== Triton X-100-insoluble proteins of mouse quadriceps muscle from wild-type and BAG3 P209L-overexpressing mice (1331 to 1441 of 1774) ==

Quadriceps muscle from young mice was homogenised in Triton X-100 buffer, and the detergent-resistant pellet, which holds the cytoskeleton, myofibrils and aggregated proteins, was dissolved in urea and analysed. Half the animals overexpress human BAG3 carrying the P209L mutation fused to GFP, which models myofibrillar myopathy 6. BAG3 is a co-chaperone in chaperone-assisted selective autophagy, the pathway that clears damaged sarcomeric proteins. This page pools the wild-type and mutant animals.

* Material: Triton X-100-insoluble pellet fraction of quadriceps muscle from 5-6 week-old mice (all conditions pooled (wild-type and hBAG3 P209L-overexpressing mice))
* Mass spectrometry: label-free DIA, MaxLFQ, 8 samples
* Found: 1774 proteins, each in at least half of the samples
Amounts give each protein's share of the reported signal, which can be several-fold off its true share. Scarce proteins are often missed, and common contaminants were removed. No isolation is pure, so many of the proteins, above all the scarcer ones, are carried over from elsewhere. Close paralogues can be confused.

{"symbol": "Cul2", "name": "Cullin-2", "abundance (ppm)": 25, "found in": "7/8", "usual location": "nucleus"}
{"symbol": "Itgb1", "name": "Integrin beta-1", "abundance (ppm)": 25, "found in": "7/8", "usual location": "cell membrane and cell projection"}
{"symbol": "Fyco1", "name": "FYVE and coiled-coil domain-containing protein 1", "abundance (ppm)": 24, "found in": "6/8", "usual location": "cytoplasmic vesicle and autophagosome"}
{"symbol": "Bcap31", "name": "B-cell receptor-associated protein 31", "abundance (ppm)": 24, "found in": "5/8", "usual location": "endoplasmic reticulum"}
{"symbol": "Clybl", "name": "Citramalyl-CoA lyase, mitochondrial", "abundance (ppm)": 24, "found in": "8/8", "usual location": "mitochondrion"}
{"symbol": "Rcn2", "name": "Reticulocalbin-2", "abundance (ppm)": 24, "found in": "6/8", "usual location": "endoplasmic reticulum"}
{"symbol": "Cul4a", "name": "Cullin-4A", "abundance (ppm)": 24, "found in": "8/8", "usual location": ""}
{"symbol": "Grb2", "name": "Growth factor receptor-bound protein 2", "abundance (ppm)": 24, "found in": "4/8", "usual location": "nucleus and cytoplasm"}
{"symbol": "Dnase1l1", "name": "Deoxyribonuclease-1-like 1", "abundance (ppm)": 24, "found in": "6/8", "usual location": "endoplasmic reticulum"}
{"symbol": "Sub1", "name": "Activated RNA polymerase II transcriptional coactivator p15", "abundance (ppm)": 24, "found in": "5/8", "usual location": "nucleus"}
{"symbol": "Narf", "name": "Nuclear prelamin A recognition factor", "abundance (ppm)": 24, "found in": "4/8", "usual location": "nucleus"}
{"symbol": "Uso1", "name": "General vesicular transport factor p115", "abundance (ppm)": 24, "found in": "8/8", "usual location": "cytoplasm and cytosol"}
{"symbol": "Faf1", "name": "FAS-associated factor 1", "abundance (ppm)": 24, "found in": "6/8", "usual location": "nucleus"}
{"symbol": "Csde1", "name": "Cold shock domain-containing protein E1", "abundance (ppm)": 24, "found in": "6/8", "usual location": "cytoplasm and stress granule"}
{"symbol": "Psme4", "name": "Proteasome activator complex subunit 4", "abundance (ppm)": 24, "found in": "5/8", "usual location": "cytoplasm and cytosol"}
{"symbol": "Acin1", "name": "Apoptotic chromatin condensation inducer in the nucleus", "abundance (ppm)": 24, "found in": "6/8", "usual location": "nucleus and nucleoplasm"}
{"symbol": "Mettl23", "name": "Histone-arginine methyltransferase METTL23", "abundance (ppm)": 24, "found in": "4/8", "usual location": "nucleus and cytoplasm"}
{"symbol": "Kif5b", "name": "Kinesin-1 heavy chain", "abundance (ppm)": 24, "found in": "8/8", "usual location": "cytoplasm and cytoskeleton"}
{"symbol": "Nt5m", "name": "5'(3')-deoxyribonucleotidase, mitochondrial", "abundance (ppm)": 24, "found in": "4/8", "usual location": "mitochondrion"}
{"symbol": "Pcolce", "name": "Procollagen C-endopeptidase enhancer 1", "abundance (ppm)": 24, "found in": "7/8", "usual location": "secreted"}
{"symbol": "Ftl1", "name": "Ferritin light chain 1", "abundance (ppm)": 24, "found in": "8/8", "usual location": "cytoplasm and cytoplasmic vesicle"}
{"symbol": "Ptx3", "name": "Pentraxin-related protein PTX3", "abundance (ppm)": 24, "found in": "4/8", "usual location": "secreted"}
{"symbol": "Naa10", "name": "N-alpha-acetyltransferase 10", "abundance (ppm)": 24, "found in": "4/8", "usual location": "cytoplasm and nucleus"}
{"symbol": "Iqgap1", "name": "Ras GTPase-activating-like protein IQGAP1", "abundance (ppm)": 24, "found in": "7/8", "usual location": "cell membrane and nucleus"}
{"symbol": "Dhx15", "name": "ATP-dependent RNA helicase DHX15", "abundance (ppm)": 24, "found in": "7/8", "usual location": "nucleus and nucleolus"}
{"symbol": "Flot2", "name": "Flotillin-2", "abundance (ppm)": 23, "found in": "5/8", "usual location": "cell membrane and membrane"}
{"symbol": "Sbk2", "name": "Serine/threonine-protein kinase SBK2", "abundance (ppm)": 23, "found in": "5/8", "usual location": ""}
{"symbol": "Higd1a", "name": "HIG1 domain family member 1A, mitochondrial", "abundance (ppm)": 23, "found in": "4/8", "usual location": "mitochondrion"}
{"symbol": "Hspbp1", "name": "Hsp70-binding protein 1", "abundance (ppm)": 23, "found in": "7/8", "usual location": ""}
{"symbol": "Emc3", "name": "ER membrane protein complex subunit 3", "abundance (ppm)": 23, "found in": "8/8", "usual location": "endoplasmic reticulum"}
{"symbol": "Eef1e1", "name": "Eukaryotic translation elongation factor 1 epsilon-1", "abundance (ppm)": 23, "found in": "5/8", "usual location": "cytoplasm and nucleus"}
{"symbol": "Glo1", "name": "Lactoylglutathione lyase", "abundance (ppm)": 23, "found in": "5/8", "usual location": ""}
{"symbol": "Mecp2", "name": "Methyl-CpG-binding protein 2", "abundance (ppm)": 23, "found in": "8/8", "usual location": "nucleus"}
{"symbol": "Pals2", "name": "Protein PALS2", "abundance (ppm)": 23, "found in": "6/8", "usual location": "membrane"}
{"symbol": "Snrnp200", "name": "U5 small nuclear ribonucleoprotein 200 kDa helicase", "abundance (ppm)": 23, "found in": "8/8", "usual location": "nucleus"}
{"symbol": "Fam131a", "name": "Protein FAM131A", "abundance (ppm)": 23, "found in": "4/8", "usual location": ""}
{"symbol": "Abhd16a", "name": "Phosphatidylserine lipase ABHD16A", "abundance (ppm)": 23, "found in": "6/8", "usual location": "membrane"}
{"symbol": "Uggt1", "name": "UDP-glucose:glycoprotein glucosyltransferase 1", "abundance (ppm)": 23, "found in": "7/8", "usual location": "endoplasmic reticulum"}
{"symbol": "Arrdc2", "name": "Arrestin domain-containing protein 2", "abundance (ppm)": 23, "found in": "4/8", "usual location": ""}
{"symbol": "Nomo1", "name": "BOS complex subunit NOMO1", "abundance (ppm)": 23, "found in": "8/8", "usual location": "endoplasmic reticulum"}
{"symbol": "Rad21", "name": "Double-strand-break repair protein rad21 homolog", "abundance (ppm)": 23, "found in": "4/8", "usual location": "nucleus and chromosome"}
{"symbol": "Pmpcb", "name": "Mitochondrial-processing peptidase subunit beta", "abundance (ppm)": 23, "found in": "4/8", "usual location": "mitochondrion"}
{"symbol": "Cnot8", "name": "CCR4-NOT transcription complex subunit 8", "abundance (ppm)": 23, "found in": "4/8", "usual location": "cytoplasm and nucleus"}
{"symbol": "Gsk3b", "name": "Glycogen synthase kinase-3 beta", "abundance (ppm)": 23, "found in": "8/8", "usual location": "cytoplasm and nucleus"}
{"symbol": "Smu1", "name": "WD40 repeat-containing protein SMU1", "abundance (ppm)": 23, "found in": "8/8", "usual location": "cytoplasm and nucleus"}
{"symbol": "Dyrk1b", "name": "Dual specificity tyrosine-phosphorylation-regulated kinase 1B", "abundance (ppm)": 23, "found in": "5/8", "usual location": "nucleus and nucleolus"}
{"symbol": "Ddx18", "name": "ATP-dependent RNA helicase DDX18", "abundance (ppm)": 23, "found in": "7/8", "usual location": "nucleus and nucleolus"}
{"symbol": "Dusp29", "name": "Dual specificity phosphatase 29", "abundance (ppm)": 23, "found in": "4/8", "usual location": "cytoplasm and nucleus"}
{"symbol": "Gmppa", "name": "Mannose-1-phosphate guanylyltransferase regulatory subunit alpha", "abundance (ppm)": 23, "found in": "4/8", "usual location": "cytoplasm"}
{"symbol": "Prkcq", "name": "Protein kinase C theta type", "abundance (ppm)": 22, "found in": "5/8", "usual location": "cytoplasm and cell membrane"}
{"symbol": "Eif2b1", "name": "Translation initiation factor eIF2B subunit alpha", "abundance (ppm)": 22, "found in": "4/8", "usual location": "cytoplasm and cytosol"}
{"symbol": "Trim28", "name": "Transcription intermediary factor 1-beta", "abundance (ppm)": 22, "found in": "4/8", "usual location": "nucleus"}
{"symbol": "Gstz1", "name": "Maleylacetoacetate isomerase", "abundance (ppm)": 22, "found in": "5/8", "usual location": "cytoplasm"}
{"symbol": "Fastk", "name": "Fas-activated serine/threonine kinase", "abundance (ppm)": 22, "found in": "4/8", "usual location": "mitochondrion"}
{"symbol": "Dusp14", "name": "Dual specificity protein phosphatase 14", "abundance (ppm)": 22, "found in": "4/8", "usual location": ""}
{"symbol": "Ctnnd1", "name": "Catenin delta-1", "abundance (ppm)": 22, "found in": "6/8", "usual location": "cell junction and adherens junction"}
{"symbol": "Otud4", "name": "OTU domain-containing protein 4", "abundance (ppm)": 22, "found in": "6/8", "usual location": "cytoplasm and nucleus"}
{"symbol": "Timm44", "name": "Mitochondrial import inner membrane translocase subunit TIM44", "abundance (ppm)": 22, "found in": "5/8", "usual location": "mitochondrion"}
{"symbol": "Ufd1", "name": "Ubiquitin recognition factor in ER-associated degradation protein 1", "abundance (ppm)": 22, "found in": "5/8", "usual location": "nucleus and cytoplasm"}
{"symbol": "Aldh7a1", "name": "Alpha-aminoadipic semialdehyde dehydrogenase", "abundance (ppm)": 22, "found in": "7/8", "usual location": "cytoplasm and cytosol"}
{"symbol": "Lsm12", "name": "Protein LSM12", "abundance (ppm)": 22, "found in": "5/8", "usual location": "cytoplasm"}
{"symbol": "Mug1", "name": "Murinoglobulin-1", "abundance (ppm)": 22, "found in": "8/8", "usual location": "secreted"}
{"symbol": "Tbx15", "name": "T-box transcription factor TBX15", "abundance (ppm)": 22, "found in": "6/8", "usual location": "nucleus"}
{"symbol": "Mfn1", "name": "Mitofusin-1", "abundance (ppm)": 22, "found in": "5/8", "usual location": "mitochondrion"}
{"symbol": "Timm13", "name": "Mitochondrial import inner membrane translocase subunit Tim13", "abundance (ppm)": 22, "found in": "4/8", "usual location": "mitochondrion"}
{"symbol": "Fbxo31", "name": "F-box only protein 31", "abundance (ppm)": 22, "found in": "4/8", "usual location": "cytoplasm and cytoskeleton"}
{"symbol": "Hdhd5", "name": "Haloacid dehalogenase-like hydrolase domain-containing 5", "abundance (ppm)": 22, "found in": "4/8", "usual location": ""}
{"symbol": "Tsn", "name": "Translin", "abundance (ppm)": 22, "found in": "4/8", "usual location": "cytoplasm and nucleus"}
{"symbol": "Alas1", "name": "5-aminolevulinate synthase, non-specific, mitochondrial", "abundance (ppm)": 22, "found in": "4/8", "usual location": "mitochondrion"}
{"symbol": "Klhl38", "name": "Kelch-like protein 38", "abundance (ppm)": 22, "found in": "4/8", "usual location": ""}
{"symbol": "Metap2", "name": "Methionine aminopeptidase 2", "abundance (ppm)": 22, "found in": "5/8", "usual location": "cytoplasm"}
{"symbol": "Prps1", "name": "Ribose-phosphate pyrophosphokinase 1", "abundance (ppm)": 22, "found in": "4/8", "usual location": ""}
{"symbol": "Hemk2", "name": "Methyltransferase HEMK2", "abundance (ppm)": 22, "found in": "4/8", "usual location": "nucleus"}
{"symbol": "Rsu1", "name": "Ras suppressor protein 1", "abundance (ppm)": 22, "found in": "4/8", "usual location": ""}
{"symbol": "Rdh14", "name": "Retinol dehydrogenase 14", "abundance (ppm)": 22, "found in": "5/8", "usual location": ""}
{"symbol": "Mapt", "name": "Microtubule-associated protein tau", "abundance (ppm)": 22, "found in": "6/8", "usual location": "cytoplasm and cytosol"}
{"symbol": "Ilf3", "name": "Interleukin enhancer-binding factor 3", "abundance (ppm)": 22, "found in": "7/8", "usual location": "nucleus and nucleolus"}
{"symbol": "Akr1e2", "name": "1,5-anhydro-D-fructose reductase", "abundance (ppm)": 21, "found in": "4/8", "usual location": "cytoplasm"}
{"symbol": "Prkag1", "name": "5'-AMP-activated protein kinase subunit gamma-1", "abundance (ppm)": 21, "found in": "8/8", "usual location": ""}
{"symbol": "Chad", "name": "Chondroadherin", "abundance (ppm)": 21, "found in": "5/8", "usual location": "secreted and extracellular space"}
{"symbol": "Tbc1d17", "name": "TBC1 domain family member 17", "abundance (ppm)": 21, "found in": "6/8", "usual location": "cytoplasmic vesicle and autophagosome"}
{"symbol": "Phlda3", "name": "Pleckstrin homology-like domain family A member 3", "abundance (ppm)": 21, "found in": "4/8", "usual location": "cytoplasm and membrane"}
{"symbol": "Myo1d", "name": "Unconventional myosin-Id", "abundance (ppm)": 21, "found in": "6/8", "usual location": "cytoplasm and perikaryon"}
{"symbol": "Crnkl1", "name": "Crooked neck-like protein 1", "abundance (ppm)": 21, "found in": "4/8", "usual location": "nucleus"}
{"symbol": "Anpep", "name": "Aminopeptidase N", "abundance (ppm)": 21, "found in": "8/8", "usual location": "cell membrane"}
{"symbol": "Pam16", "name": "Mitochondrial import inner membrane translocase subunit TIM16", "abundance (ppm)": 21, "found in": "8/8", "usual location": "mitochondrion"}
{"symbol": "Ttll7", "name": "Tubulin polyglutamylase TTLL7", "abundance (ppm)": 21, "found in": "4/8", "usual location": "cell projection and cilium"}
{"symbol": "Ppm1b", "name": "Protein phosphatase 1B", "abundance (ppm)": 21, "found in": "7/8", "usual location": "cytoplasm and cytosol"}
{"symbol": "Clip4", "name": "CAP-Gly domain-containing linker protein 4", "abundance (ppm)": 21, "found in": "4/8", "usual location": ""}
{"symbol": "Hectd1", "name": "E3 ubiquitin-protein ligase HECTD1", "abundance (ppm)": 21, "found in": "6/8", "usual location": ""}
{"symbol": "Mrpl17", "name": "Large ribosomal subunit protein bL17m", "abundance (ppm)": 21, "found in": "6/8", "usual location": "mitochondrion"}
{"symbol": "Map3k20", "name": "Mitogen-activated protein kinase kinase kinase 20", "abundance (ppm)": 21, "found in": "5/8", "usual location": "cytoplasm and nucleus"}
{"symbol": "Sec11a", "name": "Signal peptidase complex catalytic subunit SEC11A", "abundance (ppm)": 21, "found in": "5/8", "usual location": "endoplasmic reticulum"}
{"symbol": "Ap1s1", "name": "AP-1 complex subunit sigma-1A", "abundance (ppm)": 21, "found in": "4/8", "usual location": "Golgi and cytoplasmic vesicle membrane"}
{"symbol": "Mybbp1a", "name": "Myb-binding protein 1A", "abundance (ppm)": 21, "found in": "8/8", "usual location": "nucleus and nucleolus"}
{"symbol": "Isoc2a", "name": "Isochorismatase domain-containing protein 2A", "abundance (ppm)": 21, "found in": "5/8", "usual location": "cytoplasm and nucleus"}
{"symbol": "Pcnt", "name": "Pericentrin", "abundance (ppm)": 21, "found in": "7/8", "usual location": "cytoplasm and cytoskeleton"}
{"symbol": "Ubap2l", "name": "Ubiquitin-associated protein 2-like", "abundance (ppm)": 21, "found in": "8/8", "usual location": "nucleus and chromosome"}
{"symbol": "Dcaf8", "name": "DDB1- and CUL4-associated factor 8", "abundance (ppm)": 21, "found in": "7/8", "usual location": "nucleus and cytoplasm"}
{"symbol": "Ptpn21", "name": "Tyrosine-protein phosphatase non-receptor type 21", "abundance (ppm)": 21, "found in": "4/8", "usual location": "cytoplasm and cytoskeleton"}
{"symbol": "Acot2", "name": "Acyl-coenzyme A thioesterase 2, mitochondrial", "abundance (ppm)": 21, "found in": "4/8", "usual location": "mitochondrion"}
{"symbol": "Angptl7", "name": "Angiopoietin-related protein 7", "abundance (ppm)": 21, "found in": "6/8", "usual location": "secreted"}
{"symbol": "Nit1", "name": "Deaminated glutathione amidase", "abundance (ppm)": 21, "found in": "4/8", "usual location": "mitochondrion and cytoplasm"}
{"symbol": "Mtx1", "name": "Metaxin-1", "abundance (ppm)": 21, "found in": "7/8", "usual location": "mitochondrion"}
{"symbol": "Stat1", "name": "Signal transducer and activator of transcription 1", "abundance (ppm)": 20, "found in": "4/8", "usual location": "cytoplasm and nucleus"}
{"symbol": "Ipo5", "name": "Importin-5", "abundance (ppm)": 20, "found in": "8/8", "usual location": "cytoplasm and nucleus"}
{"symbol": "Smarcd3", "name": "SWI/SNF-related matrix-associated actin-dependent regulator of chromatin subfamily D member 3", "abundance (ppm)": 20, "found in": "4/8", "usual location": "nucleus"}
{"symbol": "Arih2", "name": "E3 ubiquitin-protein ligase ARIH2", "abundance (ppm)": 20, "found in": "8/8", "usual location": "nucleus and cytoplasm"}
{"symbol": "Pigs", "name": "GPI-anchor transamidase component PIGS", "abundance (ppm)": 20, "found in": "6/8", "usual location": "endoplasmic reticulum"}
{"symbol": "Ltbp4", "name": "Latent-transforming growth factor beta-binding protein 4", "abundance (ppm)": 20, "found in": "5/8", "usual location": "secreted and extracellular space"}
{"symbol": "Nt5dc3", "name": "5'-nucleotidase domain-containing protein 3", "abundance (ppm)": 20, "found in": "5/8", "usual location": ""}